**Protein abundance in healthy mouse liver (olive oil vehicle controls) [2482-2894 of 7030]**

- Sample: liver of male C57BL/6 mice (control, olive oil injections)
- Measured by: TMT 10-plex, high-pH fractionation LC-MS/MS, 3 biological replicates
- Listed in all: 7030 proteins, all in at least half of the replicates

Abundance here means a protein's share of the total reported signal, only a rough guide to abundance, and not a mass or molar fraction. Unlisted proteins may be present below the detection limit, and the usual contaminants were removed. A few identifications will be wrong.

symbol	protein_name	amount (ppm)
Nif3l1	NIF3-like protein 1	99
Dazap1	DAZ-associated protein 1	99
Top3b	DNA topoisomerase 3-beta-1	99
Ubqln1	Ubiquilin-1	99
Fam114a1	Protein Noxp20	99
Srgap2	SLIT-ROBO Rho GTPase-activating protein 2	99
Btf3	Transcription factor BTF3	99
Nceh1	Neutral cholesterol ester hydrolase 1	99
Sec62	Translocation protein SEC62	99
Lancl1	Glutathione S-transferase LANCL1	99
Mecp2	Methyl-CpG-binding protein 2	99
Sil1	Nucleotide exchange factor SIL1	99
Pck2	Phosphoenolpyruvate carboxykinase [GTP], mitochondrial	99
Exoc1	Exocyst complex component 1	99
Fhl1	Four and a half LIM domains protein 1	98
Fabp4	Fatty acid-binding protein, adipocyte	98
Tmco1	Calcium load-activated calcium channel	98
Ndufb3	NADH dehydrogenase [ubiquinone] 1 beta subcomplex subunit 3	98
Ascc2	Activating signal cointegrator 1 complex subunit 2	98
Pabpn1	Polyadenylate-binding protein 2	98
Ciao1	Probable cytosolic iron-sulfur protein assembly protein CIAO1	98
Dtnb	Dystrobrevin beta	98
Ldlrap1	Low density lipoprotein receptor adapter protein 1	98
Atp6v1f	V-type proton ATPase subunit F	98
Prmt5	Protein arginine N-methyltransferase 5	98
Tmpo	Lamina-associated polypeptide 2, isoforms alpha/zeta	98
Supt6h	Transcription elongation factor SPT6	98
Sqle	Squalene monooxygenase	98
Celf1	CUGBP Elav-like family member 1	98
Tbcc	Tubulin-specific chaperone C	97
Ddx27	Probable ATP-dependent RNA helicase DDX27	97
Cmtr1	Cap-specific mRNA (nucleoside-2'-O-)-methyltransferase 1	97
Q8VE95	UPF0598 protein C8orf82 homolog	97
Oga	Protein O-GlcNAcase	97
Ptrh2	Peptidyl-tRNA hydrolase 2, mitochondrial	97
Aarsd1	Alanyl-tRNA editing protein Aarsd1	97
Papss1	Bifunctional 3'-phosphoadenosine 5'-phosphosulfate synthase 1	97
Cog7	Conserved oligomeric Golgi complex subunit 7	97
Prkab1	5'-AMP-activated protein kinase subunit beta-1	97
Tsg101	Tumor susceptibility gene 101 protein	97
Ciao3	Cytosolic iron-sulfur assembly component 3	97
Lgals3bp	Galectin-3-binding protein	97
Dnajc25	DnaJ homolog subfamily C member 25	97
Pcmt1	Protein-L-isoaspartate(D-aspartate) O-methyltransferase	97
Cnot10	CCR4-NOT transcription complex subunit 10	97
Tpd52l2	Tumor protein D54	97
Mrpl15	Large ribosomal subunit protein uL15m	96
Zbtb20	Zinc finger and BTB domain-containing protein 20	96
Ilf2	Interleukin enhancer-binding factor 2	96
Ankrd28	Serine/threonine-protein phosphatase 6 regulatory ankyrin repeat subunit A	96
Rer1	Protein RER1	96
Cog6	Conserved oligomeric Golgi complex subunit 6	96
Fam98b	Protein FAM98B	96
Ppfibp2	Liprin-beta-2	96
Cpsf6	Cleavage and polyadenylation specificity factor subunit 6	96
Psmb4	Proteasome subunit beta type-4	96
Cops7a	COP9 signalosome complex subunit 7a	96
Col12a1	Collagen alpha-1(XII) chain	96
Msr1	Macrophage scavenger receptor types I and II	96
Sdf2l1	Stromal cell-derived factor 2-like protein 1	96
Ppfibp1	Liprin-beta-1	96
Timm10	Mitochondrial import inner membrane translocase subunit Tim10	96
Eif1	Eukaryotic translation initiation factor 1	96
Msh6	DNA mismatch repair protein Msh6	96
Dip2b	Disco-interacting protein 2 homolog B	96
Arhgap12	Rho GTPase-activating protein 12	96
Snta1	Alpha-1-syntrophin	96
Gtpbp1	GTP-binding protein 1	96
Chil3	Chitinase-like protein 3	96
Itgal	Integrin alpha-L	96
Aip	AH receptor-interacting protein	96
Fads1	Acyl-CoA (8-3)-desaturase	96
Tpm1	Tropomyosin alpha-1 chain	95
Nedd8	Ubiquitin-like protein NEDD8	95
Elmo3	Engulfment and cell motility protein 3	95
Fcgr2	Low affinity immunoglobulin gamma Fc region receptor II	95
Slc44a1	Choline transporter-like protein 1	95
Stk3	Serine/threonine-protein kinase 3	95
Pik3ca	Phosphatidylinositol 4,5-bisphosphate 3-kinase catalytic subunit alpha isoform	95
Phkg2	Phosphorylase b kinase gamma catalytic chain, liver/testis isoform	95
Pfdn5	Prefoldin subunit 5	95
Ewsr1	RNA-binding protein EWS	95
Smchd1	Structural maintenance of chromosomes flexible hinge domain-containing protein 1	95
Lmf1	Lipase maturation factor 1	95
Parn	Poly(A)-specific ribonuclease PARN	95
Pkn1	Serine/threonine-protein kinase N1	95
Rhog	Rho-related GTP-binding protein RhoG	95
Clasp1	CLIP-associating protein 1	94
Pik3c2a	Phosphatidylinositol 4-phosphate 3-kinase C2 domain-containing subunit alpha	94
Lypla1	Acyl-protein thioesterase 1	94
Prpf31	U4/U6 small nuclear ribonucleoprotein Prp31	94
Eloa	Elongin-A	94
Abhd11	sn-1-specific diacylglycerol lipase ABHD11	94
Phka1	Phosphorylase b kinase regulatory subunit alpha, skeletal muscle isoform	94
Tubb2a/Tubb2b	Tubulin beta-2A chain	94
Serpina10	Protein Z-dependent protease inhibitor	94
Psmb8	Proteasome subunit beta type-8	94
Agfg2	Arf-GAP domain and FG repeat-containing protein 2	94
Hnmt	Histamine N-methyltransferase	94
Ap1m1	AP-1 complex subunit mu-1	94
Atox1	Copper transport protein ATOX1	94
Mrpl49	Large ribosomal subunit protein mL49	94
Cyp2u1	Cytochrome P450 2U1	94
Bnip1	Vesicle transport protein SEC20	94
Slc38a3	Sodium-coupled neutral amino acid transporter 3	94
Hccs	Holocytochrome c-type synthase	94
Vamp7	Vesicle-associated membrane protein 7	94
Ndufa8	NADH dehydrogenase [ubiquinone] 1 alpha subcomplex subunit 8	93
Ppm1f	Protein phosphatase 1F	93
Masp1	Mannan-binding lectin serine protease 1	93
Plekha6	Pleckstrin homology domain-containing family A member 6	93
Capza1	F-actin-capping protein subunit alpha-1	93
Pde3b	cGMP-inhibited 3',5'-cyclic phosphodiesterase 3B	93
Dmd	Dystrophin	93
Ppox	Protoporphyrinogen oxidase	93
Rnmt	mRNA cap guanine-N(7) methyltransferase	93
Mrpl45	Large ribosomal subunit protein mL45	93
Dpp9	Dipeptidyl peptidase 9	93
Ankrd17	Ankyrin repeat domain-containing protein 17	93
Hdgfl2	Hepatoma-derived growth factor-related protein 2	93
Dync1li2	Cytoplasmic dynein 1 light intermediate chain 2	93
Myef2	Myelin expression factor 2	93
Cog4	Conserved oligomeric Golgi complex subunit 4	93
Tinagl1	Tubulointerstitial nephritis antigen-like	93
C9	Complement component C9	93
Eif4e2	Eukaryotic translation initiation factor 4E type 2	92
Sephs1	Selenide, water dikinase 1	92
Nr3c1	Glucocorticoid receptor	92
Eif2ak2	Interferon-induced, double-stranded RNA-activated protein kinase	92
Sptlc2	Serine palmitoyltransferase 2	92
Gmds	GDP-mannose 4,6 dehydratase	92
Epm2aip1	EPM2A-interacting protein 1	92
Dnajc10	DnaJ homolog subfamily C member 10	92
Commd3	COMM domain-containing protein 3	92
Zpr1	Zinc finger protein ZPR1	92
Cybb	NADPH oxidase 2	92
Tfr2	Transferrin receptor protein 2	92
Arl6ip5	PRA1 family protein 3	92
Dctn4	Dynactin subunit 4	92
Mrps15	Small ribosomal subunit protein uS15m	92
Trip4	Activating signal cointegrator 1	92
Tox4	TOX high mobility group box family member 4	92
Spart	Spartin	92
Wdr82	WD repeat-containing protein 82	92
Slc26a1	Sulfate anion transporter 1	92
Pfdn2	Prefoldin subunit 2	92
Mrps26	Small ribosomal subunit protein mS26	91
Xrcc5	X-ray repair cross-complementing protein 5	91
Sorbs3	Vinexin	91
Cherp	Calcium homeostasis endoplasmic reticulum protein	91
Bmp2k	BMP-2-inducible protein kinase	91
Nedd4l	E3 ubiquitin-protein ligase NEDD4-like	91
Tns3	Tensin-3	91
Tatdn1	Deoxyribonuclease TATDN1	91
Memo1	Protein MEMO1	91
Pex26	Peroxisome assembly protein 26	91
Mrpl46	Large ribosomal subunit protein mL46	91
Smndc1	Survival of motor neuron-related-splicing factor 30	91
S100a1	Protein S100-A1	91
Arvcf	Splicing regulator ARVCF	91
Casp3	Caspase-3	91
Mapk14	Mitogen-activated protein kinase 14	91
Arrb1	Beta-arrestin-1	91
Aspg	60 kDa lysophospholipase	91
Tsfm	Elongation factor Ts, mitochondrial	91
Crnkl1	Crooked neck-like protein 1	91
Ciapin1	Anamorsin	91
Endog	Endonuclease G, mitochondrial	90
Cnpy3	Protein canopy homolog 3	90
Dag1	Dystroglycan 1	90
Nup85	Nuclear pore complex protein Nup85	90
Get3	ATPase GET3	90
Galk2	N-acetylgalactosamine kinase	90
Use1	Vesicle transport protein USE1	90
Hint3	Adenosine 5'-monophosphoramidase HINT3	90
Abcb8	Mitochondrial potassium channel ATP-binding subunit	90
Dync1i2	Cytoplasmic dynein 1 intermediate chain 2	90
Cav1	Caveolin-1	90
Ctps2	CTP synthase 2	90
Saraf	Store-operated calcium entry-associated regulatory factor	90
Pam16	Mitochondrial import inner membrane translocase subunit TIM16	90
Ndufaf4	NADH dehydrogenase [ubiquinone] 1 alpha subcomplex assembly factor 4	90
Parva	Alpha-parvin	90
Tollip	Toll-interacting protein	90
Naa35	N-alpha-acetyltransferase 35, NatC auxiliary subunit	90
Ighg2b	Immunoglobulin heavy constant gamma 2B	90
Cstf2	Cleavage stimulation factor subunit 2	90
Kpna3	Importin subunit alpha-4	90
Vkorc1	Vitamin K epoxide reductase complex subunit 1	89
Tep1	Telomerase protein component 1	89
Mms19	MMS19 nucleotide excision repair protein homolog	89
Plrg1	Pleiotropic regulator 1	89
Ube2l6	Ubiquitin/ISG15-conjugating enzyme E2 L6	89
Glyr1	Cytokine-like nuclear factor N-PAC	89
Vps28	Vacuolar protein sorting-associated protein 28 homolog	89
H1-2	Histone H1.2	89
Brd4	Bromodomain-containing protein 4	89
Bin1	Myc box-dependent-interacting protein 1	89
Zc3h11a	Zinc finger CCCH domain-containing protein 11A	89
Col4a2	Collagen alpha-2(IV) chain	89
Rab5b	Ras-related protein Rab-5B	89
Coq5	2-methoxy-6-polyprenyl-1,4-benzoquinol methylase, mitochondrial	89
Pgghg	Protein-glucosylgalactosylhydroxylysine glucosidase	89
Mospd2	Motile sperm domain-containing protein 2	89
Lpgat1	Acyl-CoA:lysophosphatidylglycerol acyltransferase 1	88
Ap2s1	AP-2 complex subunit sigma	88
Rps15a	Small ribosomal subunit protein uS8	88
Lig3	DNA ligase 3	88
Agk	Acylglycerol kinase, mitochondrial	88
Tapbpl	Tapasin-related protein	88
Ergic3	Endoplasmic reticulum-Golgi intermediate compartment protein 3	88
Lrrc8a	Volume-regulated anion channel subunit LRRC8A	88
Nck1	SH2/SH3 adapter protein Nck1	88
Cpsf1	Cleavage and polyadenylation specificity factor subunit 1	88
Csf1r	Macrophage colony-stimulating factor 1 receptor	88
Serpind1	Heparin cofactor 2	88
Rps15	Small ribosomal subunit protein uS19	88
Odr4	Protein odr-4 homolog	88
Cutc	Copper homeostasis protein cutC homolog	88
F11	Coagulation factor XI	88
Tfip11	Tuftelin-interacting protein 11	88
Prkaa1	5'-AMP-activated protein kinase catalytic subunit alpha-1	88
Ubr5	E3 ubiquitin-protein ligase UBR5	88
Pus10	tRNA pseudouridine synthase Pus10	88
Hpn	Serine protease hepsin	88
Snrpc	U1 small nuclear ribonucleoprotein C	88
Clasp2	CLIP-associating protein 2	88
Sgk2	Serine/threonine-protein kinase Sgk2	88
Slc4a4	Electrogenic sodium bicarbonate cotransporter 1	88
Mpp1	55 kDa erythrocyte membrane protein	88
Dtd2	D-aminoacyl-tRNA deacylase 2	87
Ube2g2	Ubiquitin-conjugating enzyme E2 G2	87
Siae	Sialate O-acetylesterase	87
Nt5dc1	5'-nucleotidase domain-containing protein 1	87
C4bpa	C4b-binding protein	87
Lsr	Lipolysis-stimulated lipoprotein receptor	87
Masp2	Mannan-binding lectin serine protease 2	87
Mtr	Methionine synthase	87
Emilin1	EMILIN-1	87
Apoa5	Apolipoprotein A-V	87
Mad1l1	Mitotic spindle assembly checkpoint protein MAD1	87
Nudt2	Bis(5'-nucleosyl)-tetraphosphatase [asymmetrical]	87
Q91Z58	Uncharacterized protein C6orf132 homolog	87
Stard5	StAR-related lipid transfer protein 5	87
Mindy3	Ubiquitin carboxyl-terminal hydrolase MINDY-3	87
Prpf4	U4/U6 small nuclear ribonucleoprotein Prp4	87
Gatad2a	Transcriptional repressor p66 alpha	87
Nanp	N-acylneuraminate-9-phosphatase	87
Csnk2b	Casein kinase II subunit beta	87
Ankle2	Ankyrin repeat and LEM domain-containing protein 2	87
P01878	Ig alpha chain C region	87
Ifi35	Interferon-induced 35 kDa protein homolog	87
Gas2	Growth arrest-specific protein 2	87
Fermt3	Fermitin family homolog 3	87
Tp53rkb	EKC/KEOPS complex subunit Tp53rkb	87
Vps45	Vacuolar protein sorting-associated protein 45	87
Dipk2a	Divergent protein kinase domain 2A	87
Klhdc7a	Kelch domain-containing protein 7A	87
Gcc1	GRIP and coiled-coil domain-containing protein 1	87
Myd88	Myeloid differentiation primary response protein MyD88	87
Mif	Macrophage migration inhibitory factor	87
Arl8a	ADP-ribosylation factor-like protein 8A	87
Mvd	Diphosphomevalonate decarboxylase	87
Slco2b1	Solute carrier organic anion transporter family member 2B1	86
Rab24	Ras-related protein Rab-24	86
Fam162a	Protein FAM162A	86
Derl2	Derlin-2	86
Ate1	Arginyl-tRNA--protein transferase 1	86
Vps16	Vacuolar protein sorting-associated protein 16 homolog	86
Wipi2	WD repeat domain phosphoinositide-interacting protein 2	86
Ebp	3-beta-hydroxysteroid-Delta(8),Delta(7)-isomerase	86
Eif6	Eukaryotic translation initiation factor 6	86
Rbm22	Pre-mRNA-splicing factor RBM22	86
Atg5	Autophagy protein 5	86
Fam234a	Protein FAM234A	86
Qrsl1	Glutamyl-tRNA(Gln) amidotransferase subunit A, mitochondrial	86
Paip1	Polyadenylate-binding protein-interacting protein 1	86
Poldip3	Polymerase delta-interacting protein 3	86
Pigs	GPI-anchor transamidase component PIGS	86
Ctr9	RNA polymerase-associated protein CTR9 homolog	86
Tm9sf4	Transmembrane 9 superfamily member 4	86
Rab12	Ras-related protein Rab-12	86
Atp8b1	Phospholipid-transporting ATPase IC	86
Dab2	Disabled homolog 2	86
Lclat1	Lysocardiolipin acyltransferase 1	86
Dcn	Decorin	86
Heatr5b	HEAT repeat-containing protein 5B	86
Washc1	WASH complex subunit 1	86
Sh3glb2	Endophilin-B2	86
Abhd4	(Lyso)-N-acylphosphatidylethanolamine lipase	86
Surf1	Surfeit locus protein 1	86
Mtnd5	NADH-ubiquinone oxidoreductase chain 5	85
Ndufb6	NADH dehydrogenase [ubiquinone] 1 beta subcomplex subunit 6	85
Becn1	Beclin-1	85
Tmf1	TATA element modulatory factor	85
Lnpep	Leucyl-cystinyl aminopeptidase	85
Bcar1	Breast cancer anti-estrogen resistance protein 1	85
Aifm2	Ferroptosis suppressor protein 1	85
Bcl2l13	Bcl-2-like protein 13	85
Heatr5a	HEAT repeat-containing protein 5A	85
Tbc1d2b	TBC1 domain family member 2B	85
Arhgap42	Rho GTPase-activating protein 42	85
Grb2	Growth factor receptor-bound protein 2	85
Ppwd1	Peptidylprolyl isomerase domain and WD repeat-containing protein 1	85
Stambp	STAM-binding protein	85
Mrpl24	Large ribosomal subunit protein uL24m	85
Vps8	Vacuolar protein sorting-associated protein 8 homolog	85
Stk4	Serine/threonine-protein kinase 4	85
Ghdc	GH3 domain-containing protein	84
Inppl1	Phosphatidylinositol 3,4,5-trisphosphate 5-phosphatase 2	84
Parl	Presenilin-associated rhomboid-like protein, mitochondrial	84
Mcat	Malonyl-CoA-acyl carrier protein transacylase, mitochondrial	84
Oxct1	Succinyl-CoA:3-ketoacid coenzyme A transferase 1, mitochondrial	84
Bltp3b	Bridge-like lipid transfer protein family member 3B	84
Coq3	Ubiquinone biosynthesis O-methyltransferase, mitochondrial	84
Papola	Poly(A) polymerase alpha	84
Samd9l	Sterile alpha motif domain-containing protein 9-like	84
Mrpl4	Large ribosomal subunit protein uL4m	84
Cdk11b	Cyclin-dependent kinase 11B	84
Rbp4	Retinol-binding protein 4	84
Ccdc25	Coiled-coil domain-containing protein 25	84
Urod	Uroporphyrinogen decarboxylase	84
Golph3	Golgi phosphoprotein 3	84
Casp6	Caspase-6	84
P2rx4	P2X purinoceptor 4	84
Ppp1r7	Protein phosphatase 1 regulatory subunit 7	84
Rnf114	E3 ubiquitin-protein ligase RNF114	84
Fhod1	FH1/FH2 domain-containing protein 1	84
Limd1	LIM domain-containing protein 1	84
Naa16	N-alpha-acetyltransferase 16, NatA auxiliary subunit	84
Fto	Alpha-ketoglutarate-dependent dioxygenase FTO	84
Tubb5	Tubulin beta-5 chain	83
Mrpl58	Large ribosomal subunit protein mL62	83
Mrpl22	Large ribosomal subunit protein uL22m	83
Srsf2	Serine/arginine-rich splicing factor 2	83
Tmsb10/Tmsb4x	Thymosin beta-10	83
Bin2	Bridging integrator 2	83
Fkbp9	Peptidyl-prolyl cis-trans isomerase FKBP9	83
Scarb1	Scavenger receptor class B member 1	83
Rps8	Small ribosomal subunit protein eS8	83
Ociad2	OCIA domain-containing protein 2	83
Vnn3	Vascular non-inflammatory molecule 3	83
Cd82	CD82 antigen	83
Nudt16	U8 snoRNA-decapping enzyme	83
Ggt5	Glutathione hydrolase 5 proenzyme	83
Rad21	Double-strand-break repair protein rad21 homolog	83
Eif4a2	Eukaryotic initiation factor 4A-II	83
Rilp	Rab-interacting lysosomal protein	83
Bzw2	eIF5-mimic protein 1	83
Cd5l	CD5 antigen-like	83
Gsk3a	Glycogen synthase kinase-3 alpha	83
Dnajc2	DnaJ homolog subfamily C member 2	83
Trmt10c	tRNA methyltransferase 10 homolog C	83
Fnbp1	Formin-binding protein 1	83
Lamb1	Laminin subunit beta-1	83
Smpd2	Sphingomyelin phosphodiesterase 2	83
Hspa14	Heat shock 70 kDa protein 14	83
Ada	Adenosine deaminase	83
Ostf1	Osteoclast-stimulating factor 1	83
Bsdc1	BSD domain-containing protein 1	82
Safb2	Scaffold attachment factor B2	82
Plekha7	Pleckstrin homology domain-containing family A member 7	82
Mbl1	Mannose-binding protein A	82
Sec11a	Signal peptidase complex catalytic subunit SEC11A	82
Vps25	Vacuolar protein-sorting-associated protein 25	82
Tasor	Protein TASOR	82
Mrpl3	Large ribosomal subunit protein uL3m	82
Mbl2	Mannose-binding protein C	82
Smyd5	Protein-lysine N-trimethyltransferase SMYD5	82
Flnc	Filamin-C	82
Pros1	Vitamin K-dependent protein S	82
Serpinf2	Alpha-2-antiplasmin	82
Ufc1	Ubiquitin-fold modifier-conjugating enzyme 1	82
Sdhaf2	Succinate dehydrogenase assembly factor 2, mitochondrial	82
Cd38	ADP-ribosyl cyclase/cyclic ADP-ribose hydrolase 1	82
Daglb	Diacylglycerol lipase-beta	82
Dhodh	Dihydroorotate dehydrogenase (quinone), mitochondrial	82
Hook2	Protein Hook homolog 2	82
Thoc3	THO complex subunit 3	82
Nes	Nestin	82
Gmpr2	GMP reductase 2	82
Bclaf1	Bcl-2-associated transcription factor 1	82
Sts	Steryl-sulfatase	81
Apoa2	Apolipoprotein A-II	81
Phpt1	14 kDa phosphohistidine phosphatase	81
Eng	Endoglin	81
Cd1d2/Cd1d1	Antigen-presenting glycoprotein CD1d2	81
Upp2	Uridine phosphorylase 2	81
Gfra1	GDNF family receptor alpha-1	81
Cd302	CD302 antigen	81
Vta1	Vacuolar protein sorting-associated protein VTA1 homolog	81
Slco2a1	Solute carrier organic anion transporter family member 2A1	81
Nipsnap3b	Protein NipSnap homolog 3B	81
Cemip2	Cell surface hyaluronidase	81
Strn	Striatin	81
Mup17	Major urinary protein 17	81
Ctbp1	C-terminal-binding protein 1	81
Rps29	Small ribosomal subunit protein uS14	81
Ptpra	Receptor-type tyrosine-protein phosphatase alpha	81
Stx5	Syntaxin-5	81
Parg	Poly(ADP-ribose) glycohydrolase	81
Arhgap29	Rho GTPase-activating protein 29	81
Ubr1	E3 ubiquitin-protein ligase UBR1	80
Tmem109	Voltage-gated monoatomic cation channel TMEM109	80
Ublcp1	Ubiquitin-like domain-containing CTD phosphatase 1	80
Esf1	ESF1 homolog	80
Fbxo4	F-box only protein 4	80
Fscn1	Fascin	80
Rin3	Ras and Rab interactor 3	80
Pip4k2c	Phosphatidylinositol 5-phosphate 4-kinase type-2 gamma	80
Arfgap3	ADP-ribosylation factor GTPase-activating protein 3	80
Hs1bp3	HCLS1-binding protein 3	80
Slc25a46	Mitochondrial outer membrane protein SLC25A46	80